Title: Rattus norvegicus Cpt1b (Carnitine O-palmitoyltransferase 1, muscle isoform)

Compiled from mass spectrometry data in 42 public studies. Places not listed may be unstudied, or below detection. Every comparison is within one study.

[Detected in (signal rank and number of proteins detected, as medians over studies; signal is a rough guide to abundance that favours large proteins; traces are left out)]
- left ventricle; #130 of 5400 (1 study)
- left atrium; #140 of 5600 (1 study)
- right atrium; #150 of 5700 (1 study)
- right ventricle; #120 of 3200 (2 studies, 110 to 120)
- heart ventricle; #110 of 2100 (1 study)
- heart; #190 of 2100 (14 studies, middle half 170 to 260)
- heart left ventricle; #240 of 3300 (5 studies, 130 to 320)
- cardiomyocyte-neuron co-culture; #320 of 2500 (1 study)
- plantaris muscle; #220 of 1100 (1 study)
- atrial cardiomyocytes; #490 of 4400 (1 study)
- muscle; #300 of 1400 (1 study)
- skeletal muscle; #440 of 2600 (2 studies, 420 to 450)
- gastrocnemius muscle; #210 of 400 (1 study)
- cardiomyocytes; #650 of 3500 (4 studies, 400 to 980)
- tibialis anterior muscle; #290 of 640 (1 study)
- testis; #1300 of 3000 (4 studies, 1200 to 1900)
- spermatids; #1600 of 4200 (1 study)
- spermatocytes; #1800 of 4300 (1 study)
- primitive heart tube; #2400 of 7100 (1 study)
- lung; #2700 of 7600 (2 studies, 2500 to 2800)
- Sertoli cells; #2100 of 4400 (1 study)
- kidney; #3500 of 6200 (4 studies, 1300 to 4700)

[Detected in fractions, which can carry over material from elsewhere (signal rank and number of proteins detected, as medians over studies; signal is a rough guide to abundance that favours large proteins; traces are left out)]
- heart, mitochondria; #54 of 790 (1 study)
- right ventricle, mitochondria; #120 of 2500 (1 study)

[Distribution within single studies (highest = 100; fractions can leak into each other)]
- right ventricle 100, left ventricle 84, right atrium 50, left atrium 47
- heart 100, skeletal muscle 64, liver 20, kidney 13, down to brain 3
- skeletal muscle 100, testis 28, lung 11, kidney 8

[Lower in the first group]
- angiotumoroid (tumor cells plus microvascular fragments) vs microvascular fragment spheroid [angiotumoroids of primary rat breast tumor cells co-cultured with adipose-derived microvascular fragments in low-attachment culture vs spheroids of rat adipose-derived microvascular fragments grown in low-attachment culture]: quantified only in MVF spheroid (n=4)

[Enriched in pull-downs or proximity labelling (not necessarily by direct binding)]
- PDE2A2-mCherry pull-down vs mCherry alone [RFP-Trap pull-downs from neonatal rat ventricular myocytes]: 4.9x (n=3)
- PDE3A1-mCherry pull-down vs mCherry alone [RFP-Trap pull-downs from neonatal rat ventricular myocytes]: 2.6x (n=3)

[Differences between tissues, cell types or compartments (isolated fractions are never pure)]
- cardiac fibroblasts vs cardiomyocytes [Rattus norvegicus]: 39x lower (n=3)
- kidney vs lung [Rattus norvegicus]: 3.5x higher (n=8, technical repeats)
- left atrium vs left ventricle [heart tissue of rats]: 1.7x lower (n=3)
- liver vs brain [Rattus norvegicus]: 5.9x higher (n=8, technical repeats)
- skeletal muscle vs liver, both fresh frozen [Rattus norvegicus]: quantified only in muscle frozen (n=4)
- right atrium vs right ventricle [heart tissue of rats]: 2x lower (n=3)
- leg muscle vs kidney [Rattus norvegicus]: 13x higher (n=4)
- testis vs liver, both fresh frozen [Rattus norvegicus]: quantified only in testis frozen (n=4)
- testis vs kidney [Rattus norvegicus]: 3.7x higher (n=4)